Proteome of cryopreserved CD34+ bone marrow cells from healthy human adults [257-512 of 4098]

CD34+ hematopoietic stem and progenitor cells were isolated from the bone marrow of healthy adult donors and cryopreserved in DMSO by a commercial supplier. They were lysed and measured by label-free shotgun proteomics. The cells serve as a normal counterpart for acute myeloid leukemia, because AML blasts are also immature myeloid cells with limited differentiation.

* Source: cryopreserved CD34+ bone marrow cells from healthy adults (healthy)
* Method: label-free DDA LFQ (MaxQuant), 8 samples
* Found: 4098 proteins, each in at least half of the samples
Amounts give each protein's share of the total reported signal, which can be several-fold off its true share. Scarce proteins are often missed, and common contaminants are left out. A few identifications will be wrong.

257. COMT; 0.063%
258. PRPF19; 0.063%
259. MTHFD1; 0.063%
260. PAICS; 0.063%
261. SRSF1; 0.063%
262. ITGB3; 0.062%
263. RAB7A; 0.062%
264. DOCK2; 0.062%
265. PRAME; 0.062%
266. IQGAP2; 0.062%
267. COPA; 0.062%
268. HBB; 0.062%
269. CHD4; 0.062%
270. EEF1B2; 0.061%
271. ATP2A3; 0.061%
272. RHOA; 0.061%
273. HYOU1; 0.061%
274. SERBP1; 0.06%
275. U2AF2; 0.06%
276. RPS19; 0.06%
277. HP1BP3; 0.06%
278. RPL9; 0.06%
279. B2M; 0.06%
280. PSME2; 0.06%
281. IMPDH2; 0.059%
282. PSME1; 0.059%
283. EPRS1; 0.059%
284. RPS11; 0.059%
285. RPL27; 0.059%
286. NOP56; 0.059%
287. THBS1; 0.059%
288. PDCD4; 0.059%
289. CAPZB; 0.059%
290. HSPA4; 0.059%
291. SNRPD3; 0.059%
292. FBL; 0.058%
293. ANXA5; 0.058%
294. ATIC; 0.058%
295. TMPO; 0.058%
296. XPO1; 0.057%
297. CAPZA1; 0.057%
298. FUS; 0.057%
299. ESYT1; 0.057%
300. MDH1; 0.056%
301. FLNB; 0.056%
302. ARHGDIA; 0.056%
303. RPL22; 0.056%
304. GNAI2; 0.056%
305. VDAC2; 0.056%
306. SUPT16H; 0.056%
307. TPR; 0.056%
308. ECH1; 0.055%
309. DDOST; 0.055%
310. NUP205; 0.055%
311. RPL7A; 0.055%
312. SF3B2; 0.055%
313. LMNB2; 0.055%
314. ACLY; 0.055%
315. CTSD; 0.054%
316. DOCK8; 0.054%
317. FUBP1; 0.054%
318. SNRPD1; 0.054%
319. NAP1L1; 0.054%
320. RPL23A; 0.053%
321. RAC2; 0.053%
322. FKBP4; 0.053%
323. RPL26; 0.053%
324. PRKCSH; 0.053%
325. NNT; 0.053%
326. RPL11; 0.052%
327. RPS20; 0.052%
328. RUVBL2; 0.052%
329. SHMT2; 0.052%
330. C1QBP; 0.052%
331. VDAC3; 0.052%
332. DDX1; 0.052%
333. SLC25A5; 0.051%
334. RPS16; 0.051%
335. SRP14; 0.051%
336. HSPE1; 0.051%
337. PLEK; 0.051%
338. PRDX5; 0.051%
339. MIF; 0.051%
340. ERH; 0.051%
341. ALDH1A1; 0.05%
342. HSD17B4; 0.05%
343. RUVBL1; 0.05%
344. ACTG1; 0.05%
345. PPP2R1A; 0.05%
346. ARPC2; 0.05%
347. DPP7; 0.05%
348. ETFA; 0.049%
349. FABP5; 0.049%
350. ARPC1B; 0.049%
351. IMMT; 0.049%
352. SRSF3; 0.049%
353. SOD2; 0.049%
354. AHNAK; 0.049%
355. SNRPD2; 0.048%
356. PCBP2; 0.048%
357. PPA1; 0.048%
358. CAPN1; 0.048%
359. LTA4H; 0.048%
360. FAM114A2; 0.048%
361. PHGDH; 0.048%
362. EEF1D; 0.048%
363. SEPTIN1; 0.048%
364. HDGF; 0.048%
365. HMGN2; 0.048%
366. S100A4; 0.048%
367. EIF3B; 0.048%
368. MT-CO2; 0.048%
369. RAB11B; 0.047%
370. PPM1F; 0.047%
371. HNRNPDL; 0.047%
372. SDHA; 0.047%
373. ESD; 0.047%
374. RPA1; 0.047%
375. CAND1; 0.047%
376. ANP32B; 0.046%
377. DLD; 0.046%
378. CPT1A; 0.046%
379. CYB5R3; 0.046%
380. DARS1; 0.046%
381. NUP210; 0.046%
382. HADH; 0.046%
383. PDCD6IP; 0.045%
384. H2AZ2/H2AZ1; 0.045%
385. HLA-DRA; 0.045%
386. SF3A3; 0.045%
387. PPP1CA; 0.045%
388. KHDRBS1; 0.045%
389. EIF3C/EIF3CL; 0.045%
390. HLA-A; 0.044%
391. RPL23; 0.044%
392. TXNDC5; 0.044%
393. DHX15; 0.044%
394. RPL27A; 0.044%
395. HK1; 0.044%
396. STOM; 0.044%
397. AP2B1; 0.044%
398. SMC1A; 0.043%
399. RPS14; 0.043%
400. ACAA2; 0.043%
401. NDUFS1; 0.043%
402. RPL30; 0.043%
403. ANXA2/ANXA2P2; 0.043%
404. SRSF7; 0.043%
405. USP5; 0.042%
406. DDX5; 0.042%
407. ATP5PD; 0.042%
408. SMC3; 0.042%
409. PYGL; 0.042%
410. AHCY; 0.042%
411. RPS15A; 0.042%
412. PPBP; 0.042%
413. MYO18A; 0.042%
414. TRA2B; 0.042%
415. MYCLP1; 0.042%
416. ACTR2; 0.041%
417. RPS9; 0.041%
418. DEK; 0.041%
419. PFKL; 0.041%
420. SSRP1; 0.041%
421. GOT2; 0.041%
422. NIP7; 0.041%
423. IARS1; 0.04%
424. RNH1; 0.04%
425. IPO4; 0.04%
426. KARS1; 0.04%
427. ATP5PB; 0.04%
428. LARS1; 0.04%
429. HNRNPUL1; 0.039%
430. IPO5; 0.039%
431. CAD; 0.039%
432. SCCPDH; 0.039%
433. ELANE; 0.039%
434. SRSF2; 0.039%
435. ACAT1; 0.039%
436. ATP5F1C; 0.039%
437. RPL21; 0.038%
438. PUF60; 0.038%
439. APRT; 0.038%
440. RPL18A; 0.038%
441. RALY; 0.038%
442. TOP1; 0.038%
443. IFI16; 0.038%
444. IRAG2; 0.038%, detected in 7 of 8
445. COPB1; 0.038%
446. RAB1A; 0.038%
447. POP1; 0.038%
448. ERAP1; 0.038%
449. ECHS1; 0.038%
450. U2AF1; 0.038%
451. RTCB; 0.037%
452. RBBP7; 0.037%
453. API5; 0.037%
454. HBA1; 0.037%
455. NOP58; 0.037%
456. FH; 0.037%
457. ERP29; 0.037%
458. RPS23; 0.037%
459. TARDBP; 0.037%
460. ALYREF; 0.037%
461. SMARCC2; 0.037%
462. FKBP5; 0.037%
463. ATP5PO; 0.037%
464. SEPTIN2; 0.037%
465. PSMD2; 0.037%
466. RPS25; 0.036%
467. GATD3; 0.036%
468. SCAF8; 0.036%
469. ITIH4; 0.036%
470. COPB2; 0.036%
471. SUN2; 0.036%
472. PRMT1; 0.036%
473. RANBP1; 0.036%
474. PLIN3; 0.035%
475. RPL38; 0.035%
476. SMARCA5; 0.035%
477. SF3A1; 0.035%
478. UQCRC2; 0.035%
479. PSIP1; 0.035%
480. DDX3X; 0.035%
481. LEPR; 0.035%
482. VPS35; 0.035%
483. TXN; 0.035%
484. COX5A; 0.034%
485. AKR1A1; 0.034%
486. SUB1; 0.034%
487. ST13/ST13P4; 0.034%
488. GPX1; 0.034%
489. ADH5; 0.034%
490. HOXA10; 0.034%
491. VARS1; 0.034%
492. EIF3L; 0.034%
493. LBR; 0.033%
494. HSD17B10; 0.033%
495. DKC1; 0.033%
496. COX4I1; 0.033%
497. GART; 0.033%
498. ANXA4; 0.033%
499. PSAP; 0.033%
500. H1-10; 0.033%
501. CBX5; 0.033%
502. ELAVL1; 0.033%
503. OGDH; 0.032%
504. PDHA1; 0.032%
505. LONP1; 0.032%
506. PPA2; 0.032%
507. CCAR2; 0.032%
508. TFRC; 0.032%
509. ELMO1; 0.032%
510. H1-0; 0.032%
511. RBM14; 0.032%
512. CACYBP; 0.032%